Title: APZ42_020868, Transcription factor ETV6-like protein, Daphnia magna

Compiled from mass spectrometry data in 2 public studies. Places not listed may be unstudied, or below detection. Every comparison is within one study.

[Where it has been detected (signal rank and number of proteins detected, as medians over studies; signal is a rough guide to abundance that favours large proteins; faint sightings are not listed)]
gut | rank 510 of 5000 (1 study)
whole body | rank 1300 of 4400 (1 study)
whole organism | rank 1200 of 2300 (1 study)